## NUP43 Nucleoporin 43, Chlorocebus sabaeus [A0A0D9RXC8]

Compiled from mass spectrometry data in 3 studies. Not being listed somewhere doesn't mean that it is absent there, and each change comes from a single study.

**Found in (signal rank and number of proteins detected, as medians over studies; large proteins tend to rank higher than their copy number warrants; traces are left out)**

COS-7 cells | no. 1500 of 7900 (1 study)
Vero E6 cells (Chlorocebus sabaeus with Severe acute respiratory syndrome coronavirus 2) | no. 3400 of 5300 (2 studies, 2900 to 3900)
Vero E6 cells | no. 4200 of 6100 (1 study)